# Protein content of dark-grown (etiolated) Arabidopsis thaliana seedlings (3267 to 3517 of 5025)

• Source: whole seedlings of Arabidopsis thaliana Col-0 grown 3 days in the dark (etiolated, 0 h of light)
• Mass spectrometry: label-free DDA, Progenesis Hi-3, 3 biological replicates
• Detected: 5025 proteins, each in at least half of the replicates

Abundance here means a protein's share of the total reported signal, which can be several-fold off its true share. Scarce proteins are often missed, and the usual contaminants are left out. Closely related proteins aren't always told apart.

3267. At2g16940, At2g16940: 19 ppm
3268. At1g55265, Uncharacterized protein: 19 ppm
3269. VPS26B, Vacuolar protein sorting-associated protein 26B: 19 ppm
3270. TIC62, Protein TIC 62, chloroplastic: 19 ppm
3271. P2, NADP-dependent alkenal double bond reductase P2: 19 ppm
3272. BSK5, Serine/threonine-protein kinase BSK5: 19 ppm
3273. At2g36835, (thale cress) hypothetical protein: 19 ppm
3274. At5g59480, Putative ripening-related protein-like: 19 ppm
3275. AT3G11450.1: 19 ppm
3276. BON2, Protein BONZAI 2: 19 ppm
3277. NRT3.1, High-affinity nitrate transporter 3.1: 19 ppm
3278. At1g06690, Uncharacterized oxidoreductase At1g06690, chloroplastic: 19 ppm
3279. VDAC4, Mitochondrial outer membrane protein porin 4: 19 ppm
3280. MEFG1/MEFG2, Elongation factor G-1, mitochondrial: 19 ppm
3281. At5g52970, Thylakoid lumenal 15.0 kDa protein 2, chloroplastic: 19 ppm
3282. AT5G45500.1: 19 ppm
3283. GPT2/GPT1, Glucose-6-phosphate/phosphate translocator 2, chloroplastic: 19 ppm
3284. EBP2, Probable rRNA-processing protein EBP2 homolog: 19 ppm
3285. At4g10050, Protein phosphatase methylesterase 1: 19 ppm
3286. THO2, THO complex subunit 2: 19 ppm
3287. At4g16770, AT4G16770 protein: 19 ppm
3288. PPOX2, Protoporphyrinogen oxidase 2, chloroplastic/mitochondrial: 19 ppm
3289. AT3G04260.1: 19 ppm
3290. PYL2, Abscisic acid receptor PYL2: 19 ppm
3291. FIB2, rRNA 2'-O-methyltransferase fibrillarin 2: 19 ppm
3292. AGT1, Serine--glyoxylate aminotransferase: 19 ppm
3293. BETAB-AD, Beta-adaptin-like protein B: 19 ppm
3294. RBM25, RNA-binding motif protein 25: 19 ppm
3295. MIA40, Mitochondrial intermembrane space import and assembly protein 40 homolog: 19 ppm
3296. At1g48110, Uncharacterized protein At1g48110: 19 ppm
3297. At3g59020, Importin beta-like SAD2 homolog: 18 ppm
3298. WAT1, Protein WALLS ARE THIN 1: 18 ppm
3299. PER4, Peroxidase 4: 18 ppm
3300. SH3P2, SH3 domain-containing protein 2: 18 ppm
3301. PP2AB1, Serine/threonine protein phosphatase 2A 55 kDa regulatory subunit B alpha isoform: 18 ppm
3302. MNS1, Mannosyl-oligosaccharide 1,2-alpha-mannosidase MNS1: 18 ppm
3303. RACK1C, Small ribosomal subunit protein RACK1x: 18 ppm
3304. At3g06040, Ribosomal protein L12/ ATP-dependent Clp protease adaptor protein ClpS family protein: 18 ppm
3305. UGT87A2, UDP-glycosyltransferase 87A2: 18 ppm
3306. CYCT1-5, Cyclin-T1-5: 18 ppm
3307. At2g38770, Uncharacterized protein At2g38770: 18 ppm
3308. P5CSA, Delta-1-pyrroline-5-carboxylate synthase A: 18 ppm
3309. At5g67630, RuvB-like helicase: 18 ppm
3310. At4g27700, Rhodanese-like domain-containing protein 14, chloroplastic: 18 ppm
3311. LOX2, Lipoxygenase 2, chloroplastic: 18 ppm
3312. At5g28740, Uncharacterized protein: 18 ppm
3313. TTM3, Triphosphate tunnel metalloenzyme 3: 18 ppm
3314. FUC1, Alpha-L-fucosidase 1: 18 ppm
3315. PSD3/PSD2, Phosphatidylserine decarboxylase proenzyme 3: 18 ppm
3316. CWINV6, Beta-fructofuranosidase, insoluble isoenzyme CWINV6: 18 ppm
3317. At3g63000, NPL4-like protein 1: 18 ppm
3318. ARD4, Acireductone dioxygenase 4: 18 ppm
3319. IPMS2, 2-isopropylmalate synthase 2, chloroplastic: 18 ppm
3320. AT1G15820.1: 18 ppm
3321. ndhJ, NAD(P)H-quinone oxidoreductase subunit J, chloroplastic: 18 ppm
3322. GGH2, Gamma-glutamyl hydrolase 2: 18 ppm
3323. AT1G70200.1: 18 ppm
3324. COX2, Cytochrome c oxidase subunit 2: 18 ppm
3325. LARP1A, La-related protein 1A: 18 ppm
3326. CDS1, Phosphatidate cytidylyltransferase 1: 18 ppm
3327. OEP24B, Outer envelope pore protein 24B, chloroplastic: 18 ppm
3328. CYP57, Peptidyl-prolyl cis-trans isomerase CYP57: 18 ppm
3329. AE7, Protein AE7: 18 ppm
3330. PNSB1, Photosynthetic NDH subunit of subcomplex B 1, chloroplastic: 18 ppm
3331. RPL13, Large ribosomal subunit protein uL13c: 18 ppm
3332. At4g16800, Probable enoyl-CoA hydratase 2, mitochondrial: 18 ppm
3333. HISN2, Histidine biosynthesis bifunctional protein hisIE, chloroplastic: 18 ppm
3334. FLS1, Flavonol synthase/flavanone 3-hydroxylase: 18 ppm
3335. At1g30820, CTP synthase: 18 ppm
3336. PLP3, Patatin-like protein 3: 18 ppm
3337. At1g09500, AT1G09500 protein: 18 ppm
3338. DJA6, Chaperone protein dnaJ A6, chloroplastic: 18 ppm
3339. rpl16, Large ribosomal subunit protein uL16c: 18 ppm
3340. AT5G35430.1: 18 ppm
3341. UGT71C5, UDP-glycosyltransferase 71C5: 18 ppm
3342. At2g27500, Glucan endo-1,3-beta-glucosidase 14: 18 ppm
3343. VPS26A, Vacuolar protein sorting-associated protein 26A: 18 ppm
3344. At1g75510, At1g75700: 18 ppm
3345. MFDX2, Adrenodoxin-like protein 2, mitochondrial: 18 ppm
3346. AT2G04280.1, At2g04280: 18 ppm
3347. PILS5, Protein PIN-LIKES 5: 18 ppm
3348. At5g45170, Haloacid dehalogenase-like hydrolase (HAD) superfamily protein: 18 ppm
3349. PUX3, Plant UBX domain-containing protein 3: 18 ppm
3350. OEP64, Outer envelope protein 64, chloroplastic: 18 ppm
3351. At3g12080, Uncharacterized protein At3g12080: 18 ppm
3352. CPA, N-carbamoylputrescine amidase: 18 ppm
3353. GAUT9, Probable galacturonosyltransferase 9: 18 ppm
3354. At4g25580, CAP160 protein: 18 ppm
3355. AN, C-terminal binding protein AN: 18 ppm
3356. At3g55020, Ypt/Rab-GAP domain of gyp1p superfamily protein: 18 ppm
3357. At5g25770, Alpha/beta-Hydrolases superfamily protein: 17 ppm
3358. SEC23D, Protein transport protein SEC23 D: 17 ppm
3359. RPI4, Probable ribose-5-phosphate isomerase 4, chloroplastic: 17 ppm
3360. APG3, Peptide chain release factor APG3, chloroplastic: 17 ppm
3361. DHS, Deoxyhypusine synthase: 17 ppm
3362. EXLA2, Expansin-like A2: 17 ppm
3363. DRT101, Phosphoacetylglucosamine mutase: 17 ppm
3364. At5g42250, Alcohol dehydrogenase-like 7: 17 ppm
3365. TMN1, Transmembrane 9 superfamily member 1: 17 ppm
3366. At4g33360, Uncharacterized protein At4g33360: 17 ppm
3367. ALDH3I1, Aldehyde dehydrogenase family 3 member I1, chloroplastic: 17 ppm
3368. At4g34070, AT4G34070 protein: 17 ppm
3369. At2g28360, SIT4 phosphatase-associated family protein: 17 ppm
3370. At1g71070, At1g71070/F23N20_6: 17 ppm
3371. FXG1, Alpha-L-fucosidase 3: 17 ppm
3372. FTSH10, ATP-dependent zinc metalloprotease FTSH 10, mitochondrial: 17 ppm
3373. SECA1, Protein translocase subunit SECA1, chloroplastic: 17 ppm
3374. At5g05210, AT5g05210/K2A11_8: 17 ppm
3375. GAMMACA1, Gamma carbonic anhydrase 1, mitochondrial: 17 ppm
3376. IPUT1, Inositol phosphorylceramide glucuronosyltransferase 1: 17 ppm
3377. PA200, Proteasome activator subunit 4: 17 ppm
3378. TCP8, Transcription factor TCP8: 17 ppm
3379. ACBP3, Acyl-CoA-binding domain-containing protein 3: 17 ppm
3380. CBSCBSPB3/CBSCBSPB2, CBS domain-containing protein CBSCBSPB3: 17 ppm
3381. TAP46, PP2A regulatory subunit TAP46: 17 ppm
3382. RFC3, Protein REGULATOR OF FATTY ACID COMPOSITION 3, chloroplastic: 17 ppm
3383. PRMT14, Probable histone-arginine methyltransferase 1.4: 17 ppm
3384. At5g45950, GDSL esterase/lipase At5g45950: 17 ppm
3385. CUL3A, Cullin-3A: 17 ppm
3386. RPL18AB, Large ribosomal subunit protein eL20y: 17 ppm
3387. At4g36440, G-protein coupled receptor: 17 ppm
3388. AAE17, Probable acyl-activating enzyme 17, peroxisomal: 17 ppm
3389. PVA13, Vesicle-associated protein 1-3: 17 ppm
3390. BHP, Serine/threonine-protein kinase 12: 17 ppm
3391. AT3G13200.1: 17 ppm
3392. At3g03920, Putative H/ACA ribonucleoprotein complex subunit 1-like protein 1: 17 ppm
3393. GIP1L, GBF-interacting protein 1-like: 17 ppm
3394. At5g49555, Pyridine nucleotide-disulfide oxidoreductase domain-containing protein 2: 17 ppm
3395. NFYC1/NFYC4, Nuclear transcription factor Y subunit C-1: 17 ppm
3396. At2g44710, RNA-binding (RRM/RBD/RNP motifs) family protein: 17 ppm
3397. AT5G54100.1: 17 ppm
3398. CPFTSY, Cell division protein FtsY homolog, chloroplastic: 17 ppm
3399. At3g17430, Probable sugar phosphate/phosphate translocator At3g17430: 17 ppm
3400. UGT72D1, UDP-glycosyltransferase 72D1: 17 ppm
3401. At1g04290, (thale cress) hypothetical protein: 17 ppm
3402. At4g02290/CEL5/At2g44540/…, Endoglucanase 17: 17 ppm
3403. KIN14A, Kinesin-like protein KIN-14A: 17 ppm
3404. At3g13160, Small ribosomal subunit protein mS79 (rPPR3b): 17 ppm
3405. FTSH1, ATP-dependent zinc metalloprotease FTSH 1, chloroplastic: 17 ppm
3406. EFTS, Elongation factor Ts, mitochondrial: 17 ppm
3407. AT1G03110.1: 17 ppm
3408. At1g78860, EP1-like glycoprotein 4: 17 ppm
3409. ECI2, Enoyl-CoA delta isomerase 2, peroxisomal: 17 ppm
3410. CSU2, Protein COP1 SUPPRESSOR 2: 17 ppm
3411. At5g48370, HotDog ACOT-type domain-containing protein: 17 ppm
3412. At1g35780, N-lysine methyltransferase: 17 ppm
3413. At3g18940, Uncharacterized protein At3g18940: 17 ppm
3414. AT5G03880.1: 17 ppm
3415. LSM3A, Sm-like protein LSM3A: 17 ppm
3416. At1g72410, COP1-interacting protein-like protein: 17 ppm
3417. FKBP17-1, Peptidyl-prolyl cis-trans isomerase FKBP17-1, chloroplastic: 17 ppm
3418. LHCA5, Photosystem I chlorophyll a/b-binding protein 5, chloroplastic: 17 ppm
3419. At3g62370, AT3G62370 protein: 17 ppm
3420. ARP7, Actin-related protein 7: 17 ppm
3421. At5g19240, Uncharacterized GPI-anchored protein At5g19240: 17 ppm
3422. MOR1, Protein MOR1: 17 ppm
3423. EXPA2, Expansin-A2: 16 ppm
3424. GPP1, (DL)-glycerol-3-phosphatase 1, mitochondrial: 16 ppm
3425. PSAE1, Photosystem I reaction center subunit IV A, chloroplastic: 16 ppm
3426. PUP18, Probable purine permease 18: 16 ppm
3427. UPL3, E3 ubiquitin-protein ligase UPL3: 16 ppm
3428. At4g31480, Coatomer subunit beta-1: 16 ppm
3429. At1g04190, TPR3: 16 ppm
3430. ABCG34/ABCG39, ABC transporter G family member 34: 16 ppm
3431. APP2, Aminopeptidase P2: 16 ppm
3432. PUX11, Plant UBX domain-containing protein 11: 16 ppm
3433. At5g27990, Pre-rRNA-processing protein TSR2: 16 ppm
3434. PAP15, Purple acid phosphatase 15: 16 ppm
3435. At2g39420, Putative phospholipase: 16 ppm
3436. PDR2, Probable manganese-transporting ATPase PDR2: 16 ppm
3437. At4g31080, Lunapark zinc ribbon domain-containing protein: 16 ppm
3438. NUP1, Nuclear pore complex protein NUP1: 16 ppm
3439. ASN3, Asparagine synthetase [glutamine-hydrolyzing] 3: 16 ppm
3440. RPL19B, Large ribosomal subunit protein eL19z: 16 ppm
3441. TOM2AH2, Tetraspanin-18: 16 ppm
3442. TIK, TIR domain-containing protein: 16 ppm
3443. GLN1-5, Glutamine synthetase cytosolic isozyme 1-5: 16 ppm
3444. EXO, Protein EXORDIUM: 16 ppm
3445. AT5G46870.1: 16 ppm
3446. At4g24090, Uncharacterized protein AT4g24090: 16 ppm
3447. DVR, Divinyl chlorophyllide a 8-vinyl-reductase, chloroplastic: 16 ppm
3448. AMY3, Alpha-amylase 3, chloroplastic: 16 ppm
3449. RD19C, Probable cysteine protease RD19C: 16 ppm
3450. HSP17.4A/HSP17.6B, 17.4 kDa class I heat shock protein: 16 ppm
3451. BOLA1, Protein BOLA1, chloroplastic: 16 ppm
3452. SCY1, Preprotein translocase subunit SCY1, chloroplastic: 16 ppm
3453. At2g41600, Mitochondrial glycoprotein family protein: 16 ppm
3454. GGAT2, Glutamate--glyoxylate aminotransferase 2: 16 ppm
3455. At1g10580, Pre-mRNA-processing factor 17: 16 ppm
3456. At3g18430, Calcineurin b subunit (Protein phosphatase 2b regulatory subunit)-like protein: 16 ppm
3457. PIRL4, Plant intracellular Ras-group-related LRR protein 4: 16 ppm
3458. LSM1A, Sm-like protein LSM1A: 16 ppm
3459. At4g31570, Nucleoporin: 16 ppm
3460. GAUT4, Probable galacturonosyltransferase 4: 16 ppm
3461. CAND1, Cullin-associated NEDD8-dissociated protein 1: 16 ppm
3462. RAF20, RAF-like serine/threonine-protein kinase 20: 16 ppm
3463. AT3G59870.1: 16 ppm
3464. XXT2/XXT1, Xyloglucan 6-xylosyltransferase 2: 16 ppm
3465. At3g58180, Deoxyhypusine hydroxylase: 16 ppm
3466. UGT73C5, UDP-glycosyltransferase 73C5: 16 ppm
3467. NET2D, Protein NETWORKED 2D: 16 ppm
3468. MCD1, Protein MULTIPLE CHLOROPLAST DIVISION SITE 1: 16 ppm
3469. At5g57040, VOC domain-containing protein: 16 ppm
3470. EMB2731, ER membrane protein complex subunit 8/9 homolog: 16 ppm
3471. At2g03420, Uncharacterized protein At2g03420: 16 ppm
3472. At5g24260, At5g24260: 16 ppm
3473. COAD, Phosphopantetheine adenylyltransferase: 16 ppm
3474. HTD1, Protein HEAT STRESS TOLERANT DWD 1: 16 ppm
3475. RAP74, Transcription initiation factor IIF subunit alpha: 15 ppm
3476. At1g21680, DPP6 N-terminal domain-like protein: 15 ppm
3477. LPCAT1, Lysophospholipid acyltransferase 1: 15 ppm
3478. AATP1, ADP,ATP carrier protein 1, chloroplastic: 15 ppm
3479. DABB1, Stress-response A/B barrel domain-containing protein DABB1: 15 ppm
3480. MPK4/LECRKS2/At2g45590/…, Mitogen-activated protein kinase 4: 15 ppm
3481. rpoB, DNA-directed RNA polymerase subunit beta: 15 ppm
3482. PSRP5, Large ribosomal subunit protein cL37: 15 ppm
3483. ACBP2, Acyl-CoA-binding domain-containing protein 2: 15 ppm
3484. RDL5/RDL4, Probable cysteine protease RDL5: 15 ppm
3485. At1g74320, Probable choline kinase 2: 15 ppm
3486. At3g04480, Diphthine--ammonia ligase: 15 ppm
3487. At1g01080, RNA-binding (RRM/RBD/RNP motifs) family protein: 15 ppm
3488. At3g02420, AT3g02420/F16B3_5: 15 ppm
3489. LCB1, Long chain base biosynthesis protein 1: 15 ppm
3490. At3g54440, beta-galactosidase: 15 ppm
3491. At4g38370, Phosphoglycerate mutase family protein: 15 ppm
3492. GSH3, Probable glutamate dehydrogenase 3: 15 ppm
3493. GH3.17, Indole-3-acetic acid-amido synthetase GH3.17: 15 ppm
3494. CS26, S-sulfo-L-cysteine synthase (O-acetyl-L-serine-dependent), chloroplastic: 15 ppm
3495. At1g05150, Uncharacterized TPR repeat-containing protein At1g05150: 15 ppm
3496. RABD1, Ras-related protein RABD1: 15 ppm
3497. RGP4, Probable UDP-arabinopyranose mutase 4: 15 ppm
3498. At1g75460, ATP-dependent protease La (LON) domain protein: 15 ppm
3499. At1g51560, CREG-like beta-barrel domain-containing protein: 15 ppm
3500. AT4G30720.1: 15 ppm
3501. SBE2.2, 1,4-alpha-glucan-branching enzyme 2-2, chloroplastic/amyloplastic: 15 ppm
3502. GAUT7, Probable galacturonosyltransferase 7: 15 ppm
3503. CYP71B7/CYP71B19/CYP71B4, Cytochrome P450 71B7: 15 ppm
3504. TOL6, TOM1-like protein 6: 15 ppm
3505. REP, Rab escort protein 1: 15 ppm
3506. HVA22B, HVA22-like protein b: 15 ppm
3507. SRK2D, Serine/threonine-protein kinase SRK2D: 15 ppm
3508. At3g23325, Uncharacterized protein At3g23325: 15 ppm
3509. PLP3B, Thioredoxin domain-containing protein PLP3B: 15 ppm
3510. XTH5, Probable xyloglucan endotransglucosylase/hydrolase protein 5: 15 ppm
3511. SPPA, Serine protease SPPA, chloroplastic: 15 ppm
3512. AT5G54940.1: 15 ppm
3513. CYP74A, Allene oxide synthase, chloroplastic: 15 ppm
3514. LSMT-L, [Fructose-bisphosphate aldolase]-lysine N-methyltransferase, chloroplastic: 15 ppm
3515. SDF2, Stromal cell-derived factor 2-like protein: 15 ppm
3516. At3g47000, Glycosyl hydrolase family protein: 15 ppm
3517. ABCB15, ABC transporter B family member 15: 15 ppm